## HERPUD2 (Homocysteine-responsive endoplasmic reticulum-resident ubiquitin-like domain member 2 protein) in Homo sapiens

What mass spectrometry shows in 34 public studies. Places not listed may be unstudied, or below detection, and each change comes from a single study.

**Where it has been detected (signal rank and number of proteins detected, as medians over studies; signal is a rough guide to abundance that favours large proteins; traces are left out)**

Huh7 cells (Homo sapiens with Dengue virus) [no. 740 of 1800 (1 study)]
Huh7 cells (Homo sapiens with Poliovirus) [no. 750 of 1800 (1 study)]
Huh7 cells (Homo sapiens with Zika virus) [no. 880 of 1800 (1 study)]
induced hepatocytes [no. 2500 of 5900 (1 study)]
germinal vesicle oocytes [no. 3400 of 6000 (1 study)]
Ramos cells [no. 4100 of 6800 (1 study)]
renal proximal tubular epithelial cells (Homo sapiens with BK polyomavirus) [no. 4400 of 7500 (1 study)]
renal proximal tubular epithelial cells [no. 4400 of 7500 (1 study)]
urothelial cells (Homo sapiens with BK polyomavirus) [no. 4500 of 7500 (1 study)]
OV231 cells [no. 4400 of 7200 (1 study)]
urothelial cells [no. 4600 of 7500 (1 study)]
OVCAR-3 cells [no. 4800 of 7300 (1 study)]
induced pluripotent stem cells [no. 5100 of 7900 (2 studies, 3600 to 6600)]
MEL202 R625G-DEG cells [no. 5100 of 7900 (1 study)]
U2OS cells [no. 5200 of 8000 (2 studies, 5100 to 5200)]
IMR-90 cells [no. 5100 of 7500 (1 study)]
MD55A3 cells [no. 5300 of 7700 (1 study)]

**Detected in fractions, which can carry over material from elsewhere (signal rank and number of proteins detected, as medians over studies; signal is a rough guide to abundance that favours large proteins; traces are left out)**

HEK293T cells, REEP5-positive ER membrane vesicles [no. 1100 of 3700 (1 study)]
A549 cells, early endosomes (Homo sapiens with Influenza A virus) [no. 2100 of 7400 (1 study)]

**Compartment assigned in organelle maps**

endoplasmic reticulum [HEK293 cells, SGBS adipocytes]
Golgi apparatus, including endosome and lysosome [U251 cells]

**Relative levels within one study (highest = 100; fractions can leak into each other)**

upper aerodigestive tract cancer cell lines 100, biliary tract cancer cell lines 81, esophagus cancer cell lines 69, central nervous system cancer cell lines 57, down to thyroid cancer cells 28
fractions of HEK293T cells: REEP5-positive ER membrane vesicles 100, microsomes 15, whole 5

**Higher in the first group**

induced hepatocytes differentiated from human iPSCs in culture vs human induced pluripotent stem cells | induced hepatocytes vs iPSCs, both control | 2.1× (n=5)
human induced pluripotent stem cells 201B7 vs human dermal fibroblasts HDF1388 in culture | iPSC 201B7 vs parental dermal fibroblasts | 1.5× (n=3)
human Ff-I01 iPSCs differentiated into hepatocyte-like cells in 2D culture | day 7 of differentiation vs day 0 iPSCs | 2.2× (n=3)
human Ff-I01 iPSCs differentiated into hepatocyte-like cells in 2D culture | day 9 of differentiation vs day 0 iPSCs | 2.6× (n=3)
human Ff-I01 iPSCs differentiated into hepatocyte-like cells in 2D culture | day 11 of differentiation vs day 0 iPSCs | 2.8× (n=3)
human Ff-I01 iPSCs differentiated into hepatocyte-like cells in 2D culture | day 13 of differentiation vs day 0 iPSCs | 3.3× (n=3); this study has 2 more such comparisons
human LNCaP prostate cancer cells vs human RWPE-1 benign prostate epithelial cells | LNCaP prostate cancer cells vs benign RWPE-1 cells, both in MEM | 2.1× (n=3)
human PC3 prostate cancer cells vs human RWPE-1 benign prostate epithelial cells | PC3 prostate cancer cells vs benign RWPE-1 cells, both in MEM | 1.9× (n=3)
human ReNcell neural stem cells differentiated into neurons | day 3 vs day 0 of neuronal induction, 2D culture | 1.5× (n=2)
human ReNcell neural stem cells differentiated into neurons | day 8 vs day 0 of neuronal induction, 2D culture | 1.4× (n=2)
human ReNcell neural stem cells differentiated into neurons | day 3 vs day 0 of neuronal induction, 3D culture | 1.4× (n=2)
human RWPE-1 benign prostate epithelial cells | KSFM vs MEM culture medium in RWPE-1 cells | 1.6× (n=3)
in vitro differentiated human SGBS adipocytes | 10 µM TBBPA vs DMSO (8 days) | 22× (n=4)
in vitro differentiated human SGBS adipocytes | 10 µM TCBPA vs DMSO (8 days) | 17× (n=4)
human naive pluripotent stem cells differentiated in 2D culture toward trophectoderm | 2% DMSO vs N2B27 medium without DMSO | 2×

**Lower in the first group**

human Calu-3 cells | SARS-CoV-2 infection (24 h) vs mock | 1.6× (n=3)
human HEK293 wild-type cells | hypoxia (1% O2, 1 week) vs normoxia (21% O2) | quantified only in Normoxia (n=3)
human HMC3 microglial cells | narciclasine (24 h) vs DMSO | 1.9× (n=3)
human MV4-11 leukemia cells | PROTAC 5a1 plus PROTAC 43 (100 nM each, 5 h) vs DMSO | 1.8× (n=4)
human NCI-H1944 lung adenocarcinoma cells | IFN-γ (48 h) vs no IFN-γ, both with negative control siRNA | 1.5× (n=3)
human U251 glioblastoma cells under continuous temozolomide treatment | temozolomide for 6 days vs untreated | 2.1× (n=5)
human U251 glioblastoma cells under continuous temozolomide treatment | temozolomide for 10 days vs untreated | 2.2× (n=5)
human U251 glioblastoma cells under continuous temozolomide treatment | temozolomide for 13 days vs untreated | 2.1× (n=5)
human U251 glioblastoma cells under continuous temozolomide treatment | temozolomide for 21 days vs untreated | 2.5× (n=5)

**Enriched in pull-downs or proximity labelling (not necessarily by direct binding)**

XO44 probe pull-downs from human MV4-11 cells | 1 µM XO44 probe vs no probe (DMSO only) | quantified only in Probe only (n=2)

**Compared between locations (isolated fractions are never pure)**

Homo sapiens CD4+ T cells | membrane/organelle fraction vs cytosol, resting cells | 6.5× higher (n=3)

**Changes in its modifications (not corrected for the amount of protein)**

S93 phosphorylation (Q9BSE4): human SW-480 colorectal adenocarcinoma cells | LB-100 (4 µM, 12 h) vs untreated | 3.3× lower (n=4)
T90 phosphorylation (Q9BSE4): human BL-2 Burkitt lymphoma cells | 30 min anti-IgM stimulation vs unstimulated, both with DMSO solvent | 1.6× lower (n=2)
T90 phosphorylation (Q9BSE4): human BT-474 cells | 10% serum (10 min) vs untreated | 50× lower (n=4)